# Rattus norvegicus Proc (Vitamin K-dependent protein C) [P31394]

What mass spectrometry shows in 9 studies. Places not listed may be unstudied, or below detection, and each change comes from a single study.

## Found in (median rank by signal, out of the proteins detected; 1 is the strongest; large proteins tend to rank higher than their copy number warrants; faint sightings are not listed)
cerebrospinal fluid  #420 of 990 (1 study)
urine  #1200 of 1900 (1 study)
liver  #2400 of 4300 (4 studies, 2200 to 3100)

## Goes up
3 h after oleic acid vs before treatment, in lung tissue of rats: 2.8x (n=3)
6 h after oleic acid vs before treatment, in lung tissue of rats: 2.3x (n=3)
cryoapplication spinal cord injury site vs intact (15 h), in spinal cord of adult Sprague-Dawley rats: 5.9x (n=2)

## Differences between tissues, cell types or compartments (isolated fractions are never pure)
defect callus with scaffold vs contralateral bone, non-diabetic rats, 21 days, in femoral bone tissue of rats: 2.3x lower (n=4)